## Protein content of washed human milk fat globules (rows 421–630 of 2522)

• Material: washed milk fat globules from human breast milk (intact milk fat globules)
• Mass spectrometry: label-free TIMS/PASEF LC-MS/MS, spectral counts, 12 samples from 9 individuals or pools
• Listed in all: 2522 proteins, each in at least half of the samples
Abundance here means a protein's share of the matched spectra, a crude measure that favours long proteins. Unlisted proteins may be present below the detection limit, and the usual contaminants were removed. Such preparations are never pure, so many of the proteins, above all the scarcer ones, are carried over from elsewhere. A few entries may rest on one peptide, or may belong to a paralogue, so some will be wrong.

Small ribosomal subunit protein uS7 (RPS5): 520 ppm, usual location: cytoplasm and nucleus; Glycerol-3-phosphate acyltransferase 4 (GPAT4): 520 ppm, usual location: endoplasmic reticulum; Tyrosine-protein kinase Yes (YES1): 520 ppm, usual location: cell membrane and cytoplasm; Galectin-3-binding protein (LGALS3BP): 520 ppm, usual location: secreted and extracellular space; Eukaryotic translation initiation factor 3 subunit H (EIF3H): 520 ppm, usual location: cytoplasm; 14-3-3 protein gamma (YWHAG): 520 ppm, usual location: cytoplasm and cytosol; Solute carrier family 15 member 2 (SLC15A2): 520 ppm, usual location: apical cell membrane and cytoplasmic vesicle; Leucine--tRNA ligase, cytoplasmic (LARS1): 520 ppm, usual location: cytoplasm; Small ribosomal subunit protein eS10 (RPS10): 520 ppm, usual location: cytoplasm and nucleus; Calcium and integrin-binding protein 1 (CIB1): 520 ppm, usual location: membrane and cell membrane; Eukaryotic translation initiation factor 3 subunit L (EIF3L): 520 ppm, usual location: cytoplasm; Eukaryotic translation initiation factor 3 subunit B (EIF3B): 520 ppm, usual location: cytoplasm and stress granule.
Cytoplasmic dynein 1 intermediate chain 2 (DYNC1I2): 520 ppm, usual location: cytoplasm and cytoskeleton; Large ribosomal subunit protein uL16 (RPL10): 510 ppm, usual location: cytoplasm; Eukaryotic translation initiation factor 3 subunit F (EIF3F): 510 ppm, usual location: cytoplasm; BTB/POZ domain-containing protein KCTD14 (KCTD14): 510 ppm; Aldehyde dehydrogenase 1A1 (ALDH1A1): 510 ppm, usual location: cytoplasm and cytosol; 26S proteasome non-ATPase regulatory subunit 1 (PSMD1): 510 ppm; DnaJ homolog subfamily C member 5 (DNAJC5): 510 ppm, usual location: cytoplasm and cytosol; Vigilin (HDLBP): 510 ppm, usual location: cytoplasm and nucleus; Eukaryotic translation initiation factor 2 subunit 1 (EIF2S1): 510 ppm, usual location: cytoplasm and stress granule; Lysine--tRNA ligase (KARS1): 510 ppm, usual location: cytoplasm and cytosol; Mannose-1-phosphate guanylyltransferase catalytic subunit beta (GMPPB): 510 ppm, usual location: cytoplasm; Neutral amino acid transporter B(0) (SLC1A5): 500 ppm, usual location: cell membrane and melanosome.
Inosine-5'-monophosphate dehydrogenase 2 (IMPDH2): 500 ppm, usual location: cytoplasm and nucleus; 26S proteasome non-ATPase regulatory subunit 13 (PSMD13): 500 ppm; Signal transducer and activator of transcription 3 (STAT3): 500 ppm, usual location: cytoplasm and nucleus; Lipid droplet-associated hydrolase (LDAH): 500 ppm, usual location: lipid droplet and endoplasmic reticulum; Annexin A3 (ANXA3): 500 ppm; Vacuolar protein sorting-associated protein 35 (VPS35): 500 ppm, usual location: cytoplasm and membrane; Translationally-controlled tumor protein (TPT1): 500 ppm, usual location: cytoplasm; Vesicle-fusing ATPase (NSF): 490 ppm, usual location: cytoplasm; Immunoglobulin lambda constant 3 (IGLC3): 490 ppm, usual location: secreted and cell membrane; Tubulin beta-4B chain (TUBB4B): 490 ppm, usual location: cytoplasm and cytoskeleton; Eukaryotic translation initiation factor 3 subunit I (EIF3I): 480 ppm, usual location: cytoplasm; Importin subunit beta-1 (KPNB1): 480 ppm, usual location: cytoplasm and nucleus.
Ras-related protein Rab-6D (RAB6D): 480 ppm; Aspartyl/asparaginyl beta-hydroxylase (ASPH): 480 ppm, usual location: endoplasmic reticulum and sarcoplasmic reticulum membrane; Vesicle-associated membrane protein-associated protein A (VAPA): 480 ppm, usual location: endoplasmic reticulum and cell membrane; Cullin-associated NEDD8-dissociated protein 1 (CAND1): 480 ppm, usual location: cytoplasm and nucleus; D-dopachrome decarboxylase (DDT): 470 ppm, usual location: cytoplasm; Synaptotagmin-like protein 1 (SYTL1): 470 ppm, seen in 11 of 12, usual location: cell membrane; Serine/threonine-protein phosphatase 2A 65 kDa regulatory subunit A alpha isoform (PPP2R1A): 470 ppm, usual location: cytoplasm and nucleus; 3-hydroxyisobutyrate dehydrogenase, mitochondrial (HIBADH): 470 ppm, usual location: mitochondrion; Basigin (BSG): 470 ppm, usual location: melanosome and cell membrane; Actin-related protein 2/3 complex subunit 2 (ARPC2): 470 ppm, usual location: cytoplasm and cytoskeleton; Kinectin (KTN1): 470 ppm, usual location: endoplasmic reticulum; Isoleucine--tRNA ligase, cytoplasmic (IARS1): 460 ppm, usual location: cytoplasm and cytosol.
Farnesyl pyrophosphate synthase (FDPS): 460 ppm, usual location: cytoplasm; Eukaryotic translation initiation factor 2 subunit 3 (EIF2S3): 460 ppm, usual location: cytoplasm and cytosol; Na(+)/H(+) exchange regulatory cofactor NHE-RF1 (NHERF1): 460 ppm, usual location: cytoplasm and apical cell membrane; Glucose-6-phosphate 1-dehydrogenase (G6PD): 460 ppm, usual location: cytoplasm and cytosol; Eukaryotic translation initiation factor 3 subunit E (EIF3E): 460 ppm, usual location: cytoplasm and nucleus; N(G),N(G)-dimethylarginine dimethylaminohydrolase 1 (DDAH1): 460 ppm; Eukaryotic translation initiation factor 3 subunit D (EIF3D): 450 ppm, usual location: cytoplasm; Ras-related protein Rab-8A (RAB8A): 450 ppm, usual location: cell membrane and Golgi; Eukaryotic translation initiation factor 4 gamma 1 (EIF4G1): 450 ppm, usual location: cytoplasm and nucleus; Retinol dehydrogenase 11 (RDH11): 450 ppm, usual location: endoplasmic reticulum; Small ribosomal subunit protein uS13 (RPS18): 450 ppm, usual location: cytoplasm; Leukotriene A-4 hydrolase (LTA4H): 450 ppm, usual location: cytoplasm.
Coronin-1B (CORO1B): 450 ppm, usual location: cytoplasm and cytoskeleton; Atlastin-3 (ATL3): 450 ppm, usual location: endoplasmic reticulum; Tyrosine-protein kinase SYK (SYK): 450 ppm, usual location: cell membrane and cytoplasm; Ras-related protein Rab-11A (RAB11A): 450 ppm, usual location: cell membrane and endosome membrane; Large ribosomal subunit protein eL15 (RPL15): 450 ppm, usual location: cytoplasm; HLA class I histocompatibility antigen, C alpha chain (HLA-C): 450 ppm, usual location: cell membrane and endoplasmic reticulum; CD59 glycoprotein (CD59): 450 ppm, usual location: cell membrane and secreted; Nicastrin (NCSTN): 450 ppm, usual location: membrane and cytoplasmic vesicle membrane; 14-3-3 protein eta (YWHAH): 450 ppm; Stalled ribosome sensor GCN1 (GCN1): 450 ppm, seen in 11 of 12, usual location: cytoplasm; Protein transport protein Sec23B (SEC23B): 450 ppm, usual location: cytoplasmic vesicle and copii-coated vesicle membrane; Transmembrane protein 263 (TMEM263): 450 ppm, usual location: membrane.
Serpin B6 (SERPINB6): 440 ppm, usual location: cytoplasm; FAS-associated factor 2 (FAF2): 440 ppm, usual location: cytoplasm and lipid droplet; Acetyl-CoA carboxylase 1 (ACACA): 440 ppm, usual location: cytoplasm and cytosol; 26S proteasome regulatory subunit 4 (PSMC1): 440 ppm, usual location: cytoplasm and nucleus; 3-hydroxyisobutyryl-CoA hydrolase, mitochondrial (HIBCH): 440 ppm, usual location: mitochondrion; Ras-related protein Rab-9A (RAB9A): 440 ppm, usual location: cell membrane and endoplasmic reticulum; Gamma-soluble NSF attachment protein (NAPG): 440 ppm, usual location: membrane and Golgi; Protein THEM6 (THEM6): 440 ppm, usual location: secreted; Protein XRP2 (RP2): 440 ppm, usual location: cell membrane and cell projection; Dolichyl-diphosphooligosaccharide--protein glycosyltransferase subunit STT3B (STT3B): 440 ppm, usual location: endoplasmic reticulum; Lipid droplet-regulating VLDL assembly factor AUP1 (AUP1): 430 ppm, usual location: endoplasmic reticulum and lipid droplet; Small ribosomal subunit protein eS12 (RPS12): 430 ppm, usual location: cytoplasm and nucleus.
Aspartate--tRNA ligase, cytoplasmic (DARS1): 430 ppm, usual location: cytoplasm and cytosol; 5'-AMP-activated protein kinase subunit gamma-1 (PRKAG1): 430 ppm; Metal cation symporter ZIP8 (SLC39A8): 430 ppm, usual location: cell membrane and lysosome; CD9 antigen (CD9): 430 ppm, usual location: cell membrane and membrane; Voltage-gated chloride channel TMC4 (TMC4): 430 ppm, usual location: membrane; Rho-related GTP-binding protein RhoG (RHOG): 430 ppm, usual location: cell membrane; Small ribosomal subunit protein eS21 (RPS21): 430 ppm, usual location: cytoplasm and cytosol; D-3-phosphoglycerate dehydrogenase (PHGDH): 430 ppm; Proteasome subunit alpha type-4 (PSMA4): 420 ppm, usual location: cytoplasm and nucleus; Opioid growth factor receptor-like protein 1 (OGFRL1): 420 ppm; 26S proteasome non-ATPase regulatory subunit 14 (PSMD14): 420 ppm; 14-3-3 protein theta (YWHAQ): 420 ppm, usual location: cytoplasm.
ADP-ribosylation factor-like protein 1 (ARL1): 420 ppm, usual location: Golgi and membrane; MARCKS-related protein (MARCKSL1): 420 ppm, usual location: cytoplasm and cytoskeleton; Small ribosomal subunit protein uS9 (RPS16): 420 ppm, usual location: cytoplasm and nucleus; Serine--tRNA ligase, cytoplasmic (SARS1): 420 ppm, usual location: cytoplasm and nucleus; Small ribosomal subunit protein uS15 (RPS13): 420 ppm, usual location: cytoplasm and nucleus; Vimentin (VIM): 420 ppm, seen in 8 of 12, usual location: cytoplasm and cytoskeleton; SEC14-like protein 1 (SEC14L1): 420 ppm, usual location: cytoplasm and Golgi; Allograft inflammatory factor 1-like (AIF1L): 420 ppm, usual location: cytoplasm and cytoskeleton; Ankyrin repeat domain-containing protein 13A (ANKRD13A): 410 ppm, usual location: cell membrane and late endosome; Triokinase/FMN cyclase (TKFC): 410 ppm; Signal recognition particle receptor subunit alpha (SRPRA): 410 ppm, usual location: endoplasmic reticulum; Ciliary neurotrophic factor receptor subunit alpha (CNTFR): 410 ppm, seen in 11 of 12, usual location: cell membrane.
S-formylglutathione hydrolase (ESD): 410 ppm, usual location: cytoplasm and cytoplasmic vesicle; Signal recognition particle subunit SRP54 (SRP54): 410 ppm, usual location: nucleus and cytoplasm; Rho GTPase-activating protein 18 (ARHGAP18): 410 ppm, usual location: cytoplasm; Protein HTATIP2 (HTATIP2): 410 ppm, usual location: cytoplasm; ER membrane protein complex subunit 1 (EMC1): 410 ppm, usual location: endoplasmic reticulum; RNA transcription, translation and transport factor protein (RTRAF): 410 ppm, usual location: nucleus and cytoplasm; Proteasome subunit beta type-4 (PSMB4): 410 ppm, usual location: cytoplasm and nucleus; LRP chaperone MESD (MESD): 410 ppm, usual location: endoplasmic reticulum; Fructose-bisphosphate aldolase C (ALDOC): 400 ppm; Ribonuclease inhibitor (RNH1): 400 ppm, usual location: cytoplasm and nucleus; Dipeptidyl peptidase 3 (DPP3): 400 ppm, usual location: cytoplasm and cytosol; Proteasome subunit alpha type-7 (PSMA7): 400 ppm, usual location: cytoplasm and nucleus.
Glyoxylate reductase/hydroxypyruvate reductase (GRHPR): 400 ppm; 26S proteasome regulatory subunit 8 (PSMC5): 400 ppm, usual location: cytoplasm and nucleus; Ubiquitin-like modifier-activating enzyme 5 (UBA5): 400 ppm, usual location: cytoplasm and nucleus; Phosphatidylinositol 5-phosphate 4-kinase type-2 gamma (PIP4K2C): 400 ppm, usual location: endoplasmic reticulum and cytoplasm; Transmembrane emp24 domain-containing protein 7 (TMED7): 400 ppm, usual location: endoplasmic reticulum and Golgi; Alpha-2-macroglobulin receptor-associated protein (LRPAP1): 400 ppm, usual location: rough endoplasmic reticulum lumen and endoplasmic reticulum; Small ribosomal subunit protein eS8 (RPS8): 400 ppm, usual location: cytoplasm and membrane; Proteasome subunit alpha type-6 (PSMA6): 400 ppm, usual location: cytoplasm and nucleus; Carboxylesterase 3 (CES3): 400 ppm, usual location: endoplasmic reticulum; GTPase NRas (NRAS): 400 ppm, usual location: cell membrane and Golgi; Keratin, type II cytoskeletal 8 (KRT8): 400 ppm, usual location: cytoplasm and nucleus; Proliferation-associated protein 2G4 (PA2G4): 400 ppm, usual location: cytoplasm and nucleus.
Sec1 family domain-containing protein 1 (SCFD1): 400 ppm, usual location: cytoplasm and endoplasmic reticulum; Ras-related protein Rab-22A (RAB22A): 400 ppm, usual location: endosome membrane and cell membrane; Kinesin-1 heavy chain (KIF5B): 390 ppm, usual location: cytoplasm and cytoskeleton; Cytoplasmic dynein 1 light intermediate chain 2 (DYNC1LI2): 390 ppm, seen in 11 of 12, usual location: cytoplasm and cytoskeleton; SERPINE1 mRNA-binding protein 1 (SERBP1): 390 ppm, usual location: cytoplasm and nucleus; Palmitoyltransferase ZDHHC20 (ZDHHC20): 390 ppm, usual location: Golgi and cell membrane; Cytochrome b5 (CYB5A): 390 ppm, usual location: endoplasmic reticulum and microsome membrane; Talin-1 (TLN1): 390 ppm, seen in 10 of 12, usual location: cell projection and ruffle membrane; Alanine--tRNA ligase, cytoplasmic (AARS1): 390 ppm, usual location: cytoplasm and nucleus; Leucine-rich repeat-containing protein 26 (LRRC26): 390 ppm, usual location: cell membrane and cytoplasm; Anterior gradient protein 2 homolog (AGR2): 390 ppm, usual location: secreted and endoplasmic reticulum; Y-box-binding protein 1 (YBX1): 390 ppm, usual location: cytoplasm and nucleus.
Translin (TSN): 390 ppm, usual location: cytoplasm and nucleus; Proteasome activator complex subunit 2 (PSME2): 390 ppm; Reticulocalbin-1 (RCN1): 390 ppm, usual location: endoplasmic reticulum; Charged multivesicular body protein 6 (CHMP6): 390 ppm, usual location: endomembrane system and endosome membrane; Apolipoprotein A-IV (APOA4): 390 ppm, seen in 11 of 12, usual location: secreted; Inactive C-alpha-formylglycine-generating enzyme 2 (SUMF2): 390 ppm, usual location: endoplasmic reticulum; Lipopolysaccharide-binding protein (LBP): 390 ppm, seen in 11 of 12, usual location: secreted and cytoplasmic granule membrane; Mitochondrial peptide methionine sulfoxide reductase (MSRA): 390 ppm, usual location: mitochondrion and cytoplasm; Small ribosomal subunit protein uS4 (RPS9): 390 ppm, usual location: cytoplasm and nucleus; Proteasome subunit beta type-2 (PSMB2): 380 ppm, usual location: cytoplasm and nucleus; Ras-related protein Rap-2b (RAP2B): 380 ppm, seen in 11 of 12, usual location: recycling endosome membrane; Small ribosomal subunit protein eS19 (RPS19): 380 ppm, usual location: cytoplasm and nucleus.
Very-long-chain enoyl-CoA reductase (TECR): 380 ppm, usual location: endoplasmic reticulum; Prothrombin (F2): 380 ppm, seen in 9 of 12, usual location: secreted and extracellular space; Calcineurin B homologous protein 1 (CHP1): 380 ppm, usual location: nucleus and cytoplasm; Destrin (DSTN): 380 ppm; Adenosine 5'-monophosphoramidase HINT3 (HINT3): 380 ppm, usual location: cytoplasm and nucleus; Eukaryotic translation initiation factor 3 subunit J (EIF3J): 380 ppm, usual location: cytoplasm; DDRGK domain-containing protein 1 (DDRGK1): 370 ppm, usual location: endoplasmic reticulum; Acyl-coenzyme A thioesterase MBLAC2 (MBLAC2): 370 ppm, usual location: endoplasmic reticulum and cell membrane; 6-phosphogluconolactonase (PGLS): 370 ppm, usual location: cytoplasm; Very-long-chain (3R)-3-hydroxyacyl-CoA dehydratase 3 (HACD3): 370 ppm, usual location: endoplasmic reticulum; Nucleosome assembly protein 1-like 1 (NAP1L1): 370 ppm, usual location: nucleus and melanosome; Selenoprotein F (SELENOF): 370 ppm, usual location: endoplasmic reticulum.
B-cell receptor-associated protein 31 (BCAP31): 370 ppm, usual location: endoplasmic reticulum; Transmembrane 9 superfamily member 2 (TM9SF2): 370 ppm, usual location: endosome membrane and Golgi; Keratin, type I cytoskeletal 19 (KRT19): 370 ppm; Alanine aminotransferase 1 (GPT): 370 ppm, usual location: cytoplasm; Serine/threonine-protein kinase 24 (STK24): 370 ppm, usual location: cytoplasm and nucleus; Dolichol-phosphate mannosyltransferase subunit 1 (DPM1): 370 ppm, usual location: endoplasmic reticulum; Annexin A7 (ANXA7): 370 ppm; Fibronectin (FN1): 370 ppm, seen in 8 of 12, usual location: secreted and extracellular space; Ubiquitin-conjugating enzyme E2 L3 (UBE2L3): 370 ppm, usual location: nucleus and cytoplasm; C4b-binding protein alpha chain (C4BPA): 370 ppm, seen in 10 of 12, usual location: secreted; Epoxide hydrolase 1 (EPHX1): 370 ppm, usual location: microsome membrane and endoplasmic reticulum; Puromycin-sensitive aminopeptidase (NPEPPS): 370 ppm, usual location: cytoplasm and cytosol.
ADP-dependent glucokinase (ADPGK): 370 ppm, usual location: secreted; Macrophage-capping protein (CAPG): 370 ppm, usual location: nucleus and cytoplasm; Aminoacyl tRNA synthase complex-interacting multifunctional protein 1 (AIMP1): 370 ppm, usual location: nucleus and cytoplasm; Vacuolar protein sorting-associated protein 29 (VPS29): 360 ppm, usual location: cytoplasm and membrane; Proteasome subunit alpha type-5 (PSMA5): 360 ppm, usual location: cytoplasm and nucleus; Unconventional myosin-Ic (MYO1C): 360 ppm, usual location: cytoplasm and nucleus; Dehydrogenase/reductase SDR family member 7B (DHRS7B): 360 ppm, usual location: endoplasmic reticulum; Peptidyl-prolyl cis-trans isomerase FKBP2 (FKBP2): 360 ppm, usual location: endoplasmic reticulum; Ras-related C3 botulinum toxin substrate 1 (RAC1): 360 ppm, seen in 10 of 12, usual location: cell membrane and melanosome; Rho GTPase-activating protein 1 (ARHGAP1): 360 ppm, usual location: cytoplasm; Cell adhesion molecule CEACAM1 (CEACAM1): 360 ppm, seen in 11 of 12, usual location: cell membrane and lateral cell membrane; Non-selective voltage-gated ion channel VDAC1 (VDAC1): 360 ppm, usual location: mitochondrion and cell membrane.
Ras GTPase-activating protein-binding protein 1 (G3BP1): 360 ppm, usual location: cytoplasm and cytosol; Obg-like ATPase 1 (OLA1): 360 ppm, usual location: cytoplasm and nucleus; Alpha-crystallin B chain (CRYAB): 350 ppm, usual location: cytoplasm and nucleus; Squalene synthase (FDFT1): 350 ppm, usual location: endoplasmic reticulum; Glutathione S-transferase LANCL1 (LANCL1): 350 ppm, usual location: cytoplasm and cell membrane; Cystatin-C (CST3): 350 ppm, seen in 11 of 12, usual location: secreted; Calcium-activated chloride channel regulator 4 (CLCA4): 350 ppm, usual location: cell membrane and apical cell membrane; Myosin light polypeptide 6 (MYL6): 350 ppm, seen in 11 of 12; cAMP-dependent protein kinase type I-alpha regulatory subunit (PRKAR1A): 350 ppm, usual location: cell membrane; cAMP-dependent protein kinase catalytic subunit alpha (PRKACA): 350 ppm, seen in 11 of 12, usual location: cytoplasm and cell membrane; Malate dehydrogenase, mitochondrial (MDH2): 350 ppm, usual location: mitochondrion; 14-3-3 protein sigma (SFN): 350 ppm, usual location: cytoplasm and nucleus.
Dipeptidase 1 (DPEP1): 350 ppm, seen in 10 of 12, usual location: apical cell membrane and cell projection; Small ribosomal subunit protein uS10 (RPS20): 350 ppm, seen in 11 of 12, usual location: cytoplasm; F-actin-capping protein subunit alpha-2 (CAPZA2): 350 ppm; Lactoperoxidase (LPO): 350 ppm, usual location: secreted and cytoplasm; Myosin regulatory light chain 12B (MYL12B): 340 ppm; Protein S100-A9 (S100A9): 340 ppm, usual location: secreted and cytoplasm.